CD276 antigen (Cd276) in Mus musculus

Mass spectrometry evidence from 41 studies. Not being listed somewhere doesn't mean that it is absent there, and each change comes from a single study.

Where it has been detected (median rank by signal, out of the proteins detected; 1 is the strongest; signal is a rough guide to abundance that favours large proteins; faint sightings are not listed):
mast cells  #1300 of 6600 (1 study)
KP-1 cells  #1500 of 3600 (1 study)
hepatoma cells  #2400 of 8600 (1 study)
pancreatic cancer cells  #2700 of 7100 (1 study)
immortalized bone marrow-derived macrophages  #2500 of 4900 (1 study)
KPK cells  #2300 of 3700 (1 study)
NIH-3T3 cells  #2700 of 4300 (1 study)
pancreas  #3800 of 7900 (1 study)
Hepa 1-6 cells  #3700 of 7800 (1 study)
pancreatic epithelial cells  #3300 of 5400 (1 study)
embryonic fibroblasts  #4200 of 8200 (3 studies, 2900 to 4500)
embryonic cerebral cortex  #3700 of 6200 (2 studies, 3500 to 3800)
anterior presomitic mesoderm  #4100 of 7500 (1 study)
fibroblasts  #4300 of 7900 (1 study)
primary myoblasts  #3800 of 6000 (1 study)
posterior presomitic mesoderm  #4300 of 7400 (1 study)
somites  #4300 of 7500 (1 study)
cardiac outflow tract  #4100 of 6200 (1 study)
cortical neurons  #4500 of 6900 (3 studies, 3800 to 4700)
muscle stem cells  #4700 of 6900 (1 study)
C2C12 cells  #4800 of 7200 (1 study)

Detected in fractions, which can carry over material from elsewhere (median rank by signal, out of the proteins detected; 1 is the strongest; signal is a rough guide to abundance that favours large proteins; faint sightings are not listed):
embryonic fibroblasts, cell surface  #42 of 570 (1 study)

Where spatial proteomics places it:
plasma membrane  cortical neurons, E14TG2a cells

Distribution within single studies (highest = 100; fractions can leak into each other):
fractions of 4T1 cells: motile vesicles 100, 2800 g pellet 20, small extracellular vesicles 20, large extracellular vesicles 17, down to blebbisomes 14

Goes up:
secreted proteins in concentrated culture supernatant of mouse 9091 pancreatic cancer cells | trametinib plus nintedanib (7 days) vs untreated | 1.7-fold (n=3)
membrane fraction of bone marrow cells from INR leukemic mice co-cultured with bone marrow endothelial cells | Compound 27 Elovl1 inhibitor (7 days) vs vehicle | 1.8-fold (n=3)
mouse embryonic stem cells (E14TG2a) differentiated towards epiblast-like cells | 48 h of epiblast-like cell induction vs untreated | 3-fold (n=4)
mouse embryonic stem cells (E14TG2a) differentiated towards epiblast-like cells | 72 h of epiblast-like cell induction vs untreated | 3.1-fold (n=4)
primary hepatocytes isolated from mouse liver, cultured | Lrrc58 siRNA B vs scramble siRNA | 1.3-fold (n=5)
quiescent primary lung fibroblasts from mice, grown to confluence in culture | 32 °C vs 37 °C, both in 350 mOsm/l medium | 1.3-fold (n=2)
cultured primary mouse mast cells | IL-4 vs untreated | 2.7-fold (n=4)
cultured primary mouse mast cells | IgE and IL-4 vs untreated | 2.6-fold (n=4)
cultured primary mouse mast cells | IL-4 and IL-33 vs untreated | 1.9-fold (n=4)
mouse embryonic fibroblast (MEF) cells | osmotic stress (sucrose 450 mosm/L, 24 h) vs control medium, both Bpgm knockdown | 2.1-fold (n=5)
pancreas of mice | cerulein-induced acute pancreatitis vs sham | 1.7-fold (n=6)

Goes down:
brain of C57BL/6J mice | 4 weeks vs 1 week of age | 11-fold (n=9)
mouse macrophages in culture | Neisseria OMVs (50 µg/mL, 24 h) vs PBS | 2.1-fold (n=3)
conditioned medium of cultured pancreatic cancer cells derived from KPCP mouse tumors | BB94 vs DMSO | 3.4-fold (n=3)
primary hepatocytes isolated from liver of adult male C57BL/6NTac mice and 2D-cultured vs liver of adult male C57BL/6NTac mice | 24 h 2D culture of primary hepatocytes vs whole liver | quantified only in Liver (n=8)
mouse RAW264.7 macrophage cells | heat stress vs control | 2.7-fold (n=3)
RAW264.7-Dox-Cas9 mouse macrophage cells with Cas9 induced by doxycycline | LPS vs untreated, in ROSA control knockout cells | 2.7-fold (n=3)

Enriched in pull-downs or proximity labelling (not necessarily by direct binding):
primary hippocampal neurons from wild-type neonatal mice cultured to DIV12, biotinylated by antibody-guided proximity labeling | anti-IgLON5 antibody-induced IgLON5 cluster proximity labeling vs control IgG labeling | quantified only in anti-IgLON5 (n=4)
acyl-biotin exchange pull-downs from immortalized mouse bone marrow-derived macrophages | hydroxylamine-treated vs no-hydroxylamine control, untreated cells | quantified only in untreated HA+ (n=3)
acyl-biotin exchange pull-downs from immortalized mouse bone marrow-derived macrophages | hydroxylamine-treated vs no-hydroxylamine control, LPS-stimulated cells | quantified only in LPS HA+ (n=3)

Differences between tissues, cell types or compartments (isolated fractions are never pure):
extracellular vesicles from mouse 4T1 breast cancer cells | MoVes vs small EVs | 5.6-fold higher (n=3)
extracellular vesicles from mouse 4T1 breast cancer cells | MoVes vs large EVs | 4.9-fold higher (n=3)